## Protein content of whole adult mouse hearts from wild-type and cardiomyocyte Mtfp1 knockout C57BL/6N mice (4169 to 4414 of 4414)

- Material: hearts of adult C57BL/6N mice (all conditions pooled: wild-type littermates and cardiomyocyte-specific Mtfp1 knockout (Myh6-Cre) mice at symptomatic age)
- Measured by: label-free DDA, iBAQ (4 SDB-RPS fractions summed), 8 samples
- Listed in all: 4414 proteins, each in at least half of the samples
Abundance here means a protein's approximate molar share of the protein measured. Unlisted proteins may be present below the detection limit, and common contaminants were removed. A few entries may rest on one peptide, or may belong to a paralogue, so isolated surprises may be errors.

- E3 ubiquitin-protein ligase ZNF598 (Znf598)	0.18 ppm
- RAF proto-oncogene serine/threonine-protein kinase (Raf1)	0.18 ppm
- Alpha-globin transcription factor CP2 (Tfcp2)	0.18 ppm
- RanBP-type and C3HC4-type zinc finger-containing protein 1 (Rbck1)	0.18 ppm
- Guanylate-binding protein 3 (Gbp3)	0.18 ppm
- Protein FAM186A (FAM186A)	0.18 ppm
- Protein phosphatase EYA3 (Eya3)	0.18 ppm
- Phosphatidylinositol 5-phosphate 4-kinase type-2 alpha (Pip4k2a)	0.18 ppm
- Microsomal triglyceride transfer protein large subunit (Mttp)	0.18 ppm
- Sulfiredoxin-1 (Srxn1)	0.18 ppm
- Mia3	0.18 ppm
- E3 ubiquitin-protein ligase UBR1 (Ubr1)	0.18 ppm
- Ras-related protein Rap-2a (Rap2a)	0.18 ppm
- Vacuolar protein sorting-associated protein 53 homolog (Vps53)	0.18 ppm
- Stabilin-1 (Stab1)	0.18 ppm
- Caspase-7 (Casp7)	0.18 ppm
- Golgin subfamily A member 1 (Golga1)	0.18 ppm
- Rap guanine nucleotide exchange factor 2 (Rapgef2)	0.17 ppm
- SWI/SNF-related matrix-associated actin-dependent regulator of chromatin subfamily D member 2 (Smarcd2)	0.17 ppm
- Ankyrin repeat and LEM domain-containing protein 2 (Ankle2)	0.17 ppm
- Phosphatidylinositol-3,5-bisphosphate 3-phosphatase MTMR3 (Mtmr3)	0.17 ppm
- Formin-like protein 3 (Fmnl3)	0.17 ppm
- Probable ATP-dependent RNA helicase DDX28 (Ddx28)	0.17 ppm
- Junction-mediating and -regulatory protein (Jmy)	0.17 ppm
- Serine/threonine-protein kinase WNK2 (Wnk2)	0.17 ppm
- C-type mannose receptor 2 (Mrc2)	0.17 ppm
- tRNA (guanine(27)-N(2))-dimethyltransferase (Trmt1l)	0.17 ppm
- Platelet-activating factor acetylhydrolase IB subunit alpha1 (Pafah1b3)	0.17 ppm
- Semaphorin-4B (Sema4b)	0.17 ppm
- Sestrin-1 (Sesn1)	0.16 ppm
- non-specific serine/threonine protein kinase (Trp53rkb)	0.16 ppm
- Centrosomal protein of 170 kDa (Cep170)	0.16 ppm
- Zinc finger CCCH-type antiviral protein 1 (Zc3hav1)	0.16 ppm
- Guanylate-binding protein 5 (Gbp5)	0.16 ppm
- E3 SUMO-protein ligase RanBP2 (Ranbp2)	0.16 ppm
- Sulfhydryl oxidase 2 (Qsox2)	0.16 ppm
- Cell growth-regulating nucleolar protein (Lyar)	0.16 ppm
- 5'-nucleotidase domain containing 2 (Nt5dc2)	0.16 ppm
- Major facilitator superfamily domain-containing protein 6 (Mfsd6)	0.16 ppm
- Carboxylesterase 1E (Ces1e)	0.16 ppm
- Complement C2 (C2)	0.16 ppm
- GDP-mannose 4,6 dehydratase (Gmds)	0.16 ppm
- Tubulin-specific chaperone D (Tbcd)	0.16 ppm
- Glomulin (Glmn)	0.16 ppm
- Parafibromin (Cdc73)	0.15 ppm
- Ubiquitin conjugation factor E4 B (Ube4b)	0.15 ppm
- Pentatricopeptide repeat-containing protein 1, mitochondrial (Ptcd1)	0.15 ppm
- RNA polymerase II subunit A C-terminal domain phosphatase (Ctdp1)	0.15 ppm
- Collagen alpha-1(XVIII) chain (Col18a1)	0.15 ppm
- RNA polymerase II-associated protein 3 (Rpap3)	0.15 ppm
- Ras-related protein Rab-31 (Rab31)	0.15 ppm
- Zinc finger C2HC domain-containing protein 1A (Zc2hc1a)	0.15 ppm
- Zinc finger CCCH domain-containing protein 4 (Zc3h4)	0.15 ppm
- Sorting nexin-17 (Snx17)	0.15 ppm
- Putative pre-mRNA-splicing factor ATP-dependent RNA helicase DHX32 (Dhx32)	0.15 ppm
- Neural cell adhesion molecule L1 (L1cam)	0.15 ppm
- Peroxisomal targeting signal 1 receptor (Pex5)	0.15 ppm
- WD repeat-containing protein 91 (Wdr91)	0.15 ppm
- Delta-1-pyrroline-5-carboxylate synthase (Aldh18a1)	0.15 ppm
- Fibulin-2 (Fbln2)	0.15 ppm
- Polypeptide N-acetylgalactosaminyltransferase 1 (Galnt1)	0.14 ppm
- FACT complex subunit SSRP1 (Ssrp1)	0.14 ppm
- Cilia and flagella associated protein 99 (Cfap99)	0.14 ppm
- Adenylate cyclase type 9 (Adcy9)	0.14 ppm
- Protein disulfide-isomerase A5 (Pdia5)	0.14 ppm
- General transcription factor IIIC, polypeptide 3 (Gtf3c3)	0.14 ppm
- Interferon-induced very large GTPase 1 (Gvin1)	0.14 ppm
- Protein phosphatase 1E (Ppm1e)	0.14 ppm
- GTP-binding protein 10 (Gtpbp10)	0.14 ppm
- Kinesin-like protein KIF2A (Kif2a)	0.14 ppm
- SNW domain-containing protein 1 (Snw1)	0.14 ppm
- Receptor-type tyrosine-protein phosphatase mu (Ptprm)	0.13 ppm
- Protein transport protein Sec23B (Sec23b)	0.13 ppm
- Coiled-coil and C2 domain-containing protein 1B (Cc2d1b)	0.13 ppm
- Insulin-like growth factor 2 mRNA-binding protein 2 (Igf2bp2)	0.13 ppm
- Protein phosphatase 1 regulatory subunit 21 (Ppp1r21)	0.13 ppm
- Lysophospholipase-like protein 1 (Lyplal1)	0.13 ppm
- Protocadherin 7 (Pcdh7)	0.13 ppm
- Caspase-8 (Casp8)	0.13 ppm
- Vacuolar protein sorting-associated protein 37A (Vps37a)	0.13 ppm
- Protein MON2 homolog (Mon2)	0.13 ppm
- Pre-mRNA-processing-splicing factor 8 (Prpf8)	0.13 ppm
- Peroxisome biogenesis factor 10 (Pex10)	0.13 ppm
- Cyclin-dependent kinase 13 (Cdk13)	0.12 ppm
- Tyrosine-protein kinase Fer (Fer)	0.12 ppm
- Elongin-A (Eloa)	0.12 ppm
- Tumor necrosis factor alpha-induced protein 2 (Tnfaip2)	0.12 ppm
- Plakophilin-1 (Pkp1)	0.12 ppm
- Membralin (Tmem259)	0.12 ppm
- Coiled-coil domain-containing protein 146 (Ccdc146)	0.12 ppm
- Probable phospholipid-transporting ATPase IIA (Atp9a)	0.12 ppm
- SAM and SH3 domain-containing protein 1 (Sash1)	0.12 ppm
- Guanine nucleotide exchange factor DBS (Mcf2l)	0.12 ppm
- RNA polymerase-associated protein RTF1 homolog (Rtf1)	0.12 ppm
- Interleukin-6 receptor subunit beta (Il6st)	0.12 ppm
- A-kinase anchor protein 5 (Akap5)	0.12 ppm
- Magnesium transporter MRS2 homolog, mitochondrial (Mrs2)	0.12 ppm
- Ral GTPase-activating protein subunit alpha-2 (Ralgapa2)	0.12 ppm
- Casein kinase I isoform epsilon (Csnk1e/Csnk1d)	0.12 ppm
- Endonuclease/exonuclease/phosphatase family domain-containing protein 1 (Eepd1)	0.11 ppm
- Putative RNA-binding protein Luc7-like 1 (Luc7l)	0.11 ppm
- General transcription factor IIF subunit 1 (Gtf2f1)	0.11 ppm
- Anoctamin-6 (Ano6)	0.11 ppm
- Calcium-transporting ATPase type 2C member 1 (Atp2c1)	0.11 ppm
- E3 ubiquitin-protein transferase MAEA (Maea)	0.11 ppm
- Oxygen-regulated protein 1 (Rp1)	0.11 ppm
- Arf-GAP with coiled-coil, ANK repeat and PH domain-containing protein 2 (Acap2)	0.11 ppm
- HEAT repeat-containing protein 5A (Heatr5a)	0.11 ppm
- F-box-like/WD repeat-containing protein TBL1X (Tbl1x/Tbl1xr1)	0.11 ppm
- Protein argonaute-3 (Ago3/Ago4)	0.11 ppm
- E3 ubiquitin-protein ligase UBR2 (Ubr2)	0.1 ppm
- Alpha-mannosidase 2 (Man2a1)	0.1 ppm
- Aladin (Aaas)	0.1 ppm
- A-kinase anchor protein 8 (Akap8)	0.1 ppm
- Endothelin-converting enzyme 1 (Ece1)	0.1 ppm
- Pre-mRNA cleavage complex 2 protein Pcf11 (Pcf11)	0.1 ppm
- Erbin (Erbin)	0.1 ppm
- Dedicator of cytokinesis protein 6 (Dock6)	0.1 ppm
- N-acetylglucosamine-1-phosphodiester alpha-N-acetylglucosaminidase (Nagpa)	0.099 ppm
- Volume-regulated anion channel subunit LRRC8C (Lrrc8c)	0.099 ppm
- Protein CASP (Cux1)	0.099 ppm
- Transcriptional repressor CTCF (Ctcf)	0.097 ppm
- Cytochrome P450 2U1 (Cyp2u1)	0.097 ppm
- TBC1 domain family member 5 (Tbc1d5)	0.097 ppm
- WD repeat-containing protein 41 (Wdr41)	0.096 ppm
- MAGUK p55 subfamily member 2 (Mpp2)	0.096 ppm
- Dedicator of cytokinesis protein 7 (Dock7)	0.095 ppm
- Pro-interleukin-16 (Il16)	0.095 ppm
- 1-phosphatidylinositol 4,5-bisphosphate phosphodiesterase beta-1 (Plcb1)	0.095 ppm
- Beta-catenin-like protein 1 (Ctnnbl1)	0.095 ppm
- Cytotoxic granule associated RNA binding protein TIA1 (Tia1)	0.095 ppm
- Spectrin alpha chain, erythrocytic 1 (Spta1)	0.094 ppm
- Protein zyg-11 homolog B (Zyg11b)	0.094 ppm
- Platelet glycoprotein Ib alpha chain (Gp1ba)	0.094 ppm
- TSC22 domain family protein 4 (Tsc22d4)	0.094 ppm
- Collagen alpha-1(IV) chain (Col4a1)	0.094 ppm
- Sacsin (Sacs)	0.093 ppm
- Receptor-type tyrosine-protein phosphatase alpha (Ptpra/Ptpre)	0.092 ppm
- Elongator complex protein 2 (Elp2)	0.092 ppm
- Nuclear pore complex protein Nup133 (Nup133)	0.092 ppm
- ATP-binding cassette sub-family C member 8 (Abcc8)	0.091 ppm
- RalBP1-associated Eps domain-containing protein 1 (Reps1)	0.09 ppm
- Glutamine--fructose-6-phosphate aminotransferase [isomerizing] 1 (Gfpt1)	0.089 ppm
- RAS protein activator like 2 (Rasal2)	0.089 ppm
- Protein prenyltransferase alpha subunit repeat containing 1 (Ptar1)	0.089 ppm
- Proline-, glutamic acid- and leucine-rich protein 1 (Pelp1)	0.089 ppm
- Collagen alpha-2(VI) chain (Col6a2)	0.088 ppm
- E3 ubiquitin-protein ligase listerin (Ltn1)	0.088 ppm
- Transcription elongation regulator 1 (Tcerg1)	0.088 ppm
- Synaptopodin-2 (Synpo2)	0.088 ppm
- Protein diaphanous homolog 2 (Diaph2)	0.087 ppm
- Periplakin (Ppl)	0.086 ppm
- Long-chain-fatty-acid--CoA ligase 5 (Acsl5)	0.085 ppm
- Mitogen-activated protein kinase 8 (Mapk8)	0.085 ppm
- Myosin-7 (Myh7)	0.083 ppm
- Symplekin (Sympk)	0.082 ppm
- Histone deacetylase 1 (Hdac1)	0.082 ppm
- RING finger protein 207 (Rnf207)	0.082 ppm
- Bifunctional 3'-phosphoadenosine 5'-phosphosulfate synthase 2 (Papss2)	0.081 ppm
- Protein arginine N-methyltransferase 3 (Prmt3)	0.081 ppm
- Nucleolar and coiled-body phosphoprotein 1 (Nolc1)	0.08 ppm
- Kinesin-like protein KIF21A (Kif21a)	0.08 ppm
- Rho family-interacting cell polarization regulator 1 (Ripor1)	0.079 ppm
- Kalirin (Kalrn)	0.079 ppm
- Protein piccolo (Pclo)	0.076 ppm
- DNA-directed RNA polymerase II subunit RPB2 (Polr2b)	0.075 ppm
- Nestin (Nes)	0.075 ppm
- E3 ubiquitin-protein ligase CBL (Cbl)	0.074 ppm
- Golgi integral membrane protein 4 (Golim4)	0.074 ppm
- RB1-inducible coiled-coil protein 1 (Rb1cc1)	0.074 ppm
- Microtubule-associated protein 1B (Map1b)	0.073 ppm
- MLV-related proviral Env polyprotein (Fv4)	0.073 ppm
- Trafficking protein particle complex subunit 10 (Trappc10)	0.073 ppm
- Cleavage stimulation factor subunit 3 (Cstf3)	0.073 ppm
- Nicotinamide/nicotinic acid mononucleotide adenylyltransferase 1 (Nmnat1)	0.071 ppm
- Uveal autoantigen with coiled-coil domains and ankyrin repeats (Uaca)	0.071 ppm
- Protein mono-ADP-ribosyltransferase PARP14 (Parp14)	0.071 ppm
- Ral GTPase activating protein, alpha subunit 1 (Ralgapa1)	0.07 ppm
- Sister chromatid cohesion protein PDS5 homolog A (Pds5a)	0.07 ppm
- Protein PAT1 homolog 1 (Patl1)	0.069 ppm
- Serine/threonine-protein kinase MRCK alpha (Cdc42bpa)	0.068 ppm
- Adhesion G protein-coupled receptor L2 (Adgrl2)	0.068 ppm
- von Willebrand factor (Vwf)	0.067 ppm
- Nesprin-2 (Syne2)	0.067 ppm
- AP-4 complex subunit epsilon-1 (Ap4e1)	0.066 ppm
- Queuine tRNA-ribosyltransferase accessory subunit 2 (Qtrt2)	0.066 ppm
- WD repeat-containing protein 44 (Wdr44)	0.065 ppm
- Transcriptional repressor p66-beta (Gatad2b)	0.065 ppm
- RNA-binding protein 25 (Rbm25)	0.064 ppm
- Nesprin-1 (Syne1)	0.064 ppm
- Unconventional myosin-If (Myo1f/Myo1e)	0.064 ppm
- Plexin-A1 (Plxna1)	0.063 ppm
- Patatin-like phospholipase domain-containing protein 7 (Pnpla7)	0.063 ppm
- Mothers against decapentaplegic homolog 3 (Smad3)	0.06 ppm
- GRIP and coiled-coil domain-containing protein 1 (Gcc1)	0.06 ppm
- tRNA (guanine(6)-N(2))-methyltransferase THUMP3 (Thumpd3)	0.06 ppm
- Protein FAM91A1 (Fam91a1)	0.059 ppm
- Cyclin-G-associated kinase (Gak)	0.059 ppm
- HEAT repeat-containing protein 5B (Heatr5b)	0.057 ppm
- Serine/threonine-protein phosphatase 6 regulatory ankyrin repeat subunit B (Ankrd44)	0.053 ppm
- Serine/arginine repetitive matrix protein 2 (Srrm2)	0.052 ppm
- Sucrase-isomaltase, intestinal (Mgam)	0.051 ppm
- Envoplakin (Evpl)	0.051 ppm
- Protein furry homolog (Fry)	0.051 ppm
- ATP-dependent RNA helicase A (Dhx9)	0.049 ppm
- Pinin (Pnn)	0.049 ppm
- Unconventional myosin-IXb (Myo9b)	0.049 ppm
- YLP motif-containing protein 1 (Ylpm1)	0.047 ppm
- Zinc finger FYVE domain-containing protein 16 (Zfyve16)	0.044 ppm
- Calmodulin-regulated spectrin-associated protein 1 (Camsap1)	0.044 ppm
- Plakophilin-4 (Pkp4/Ctnnd2)	0.044 ppm
- Focadhesin (Focad)	0.043 ppm
- Cleavage and polyadenylation specificity factor subunit 1 (Cpsf1)	0.043 ppm
- Dedicator of cytokinesis protein 1 (Dock1)	0.043 ppm
- Receptor-type tyrosine-protein phosphatase C (Ptprc)	0.043 ppm
- Nucleoporin NUP188 (Nup188)	0.042 ppm
- Cleavage stimulation factor subunit 2 tau variant (Cstf2t)	0.04 ppm
- Rho guanine nucleotide exchange factor 11 (Arhgef11)	0.04 ppm
- Cyclin-dependent kinase 18 (Cdk18)	0.038 ppm
- Exportin-T (Xpot)	0.038 ppm
- Cytoplasmic FMR1-interacting protein 2 (Cyfip2)	0.035 ppm
- Plexin-B1 (Plxnb1)	0.035 ppm
- Methionine synthase (Mtr)	0.035 ppm
- Protein WWC2 (Wwc2)	0.033 ppm
- Structural maintenance of chromosomes flexible hinge domain-containing protein 1 (Smchd1)	0.031 ppm
- Far upstream element (FUSE) binding protein 3 (Fubp3)	0.031 ppm
- Band 4.1-like protein 5 (Epb41l5)	0.03 ppm
- Disintegrin and metalloproteinase domain-containing protein 9 (Adam9)	0.029 ppm
- Neogenin (Neo1)	0.029 ppm
- Protein ecdysoneless homolog (Ecd)	0.026 ppm
- Protein bassoon (Bsn)	0.025 ppm
- Liprin-beta-2 (Ppfibp2)	0.024 ppm
- CAP-Gly domain-containing linker protein 2 (Clip2)	0.024 ppm
- Serine/threonine-protein kinase 11-interacting protein (Stk11ip)	0.024 ppm
- Sorting nexin-8 (Snx8)	0.022 ppm
- Plexin-D1 (Plxnd1)	0.022 ppm
- Zinc finger CCCH type containing 7B (Zc3h7b)	0.022 ppm
- General transcription factor 3C polypeptide 4 (Gtf3c4)	0.022 ppm
- Fibrillin-1 (Fbn1)	0.019 ppm
- Mitogen-activated protein kinase kinase kinase kinase 4 (Map4k4)	0.018 ppm
- 5'-3' exoribonuclease 1 (Xrn1)	0.017 ppm
- Kelch-like protein 22 (Klhl22)	0.017 ppm
- Protein DOP1B (Dop1b)	0.014 ppm
- Biorientation of chromosomes in cell division protein 1-like 1 (Bod1l)	0.011 ppm
- DNA replication licensing factor MCM2 (Mcm2)	0.0088 ppm
- Death-inducer obliterator 1 (Dido1)	0.0073 ppm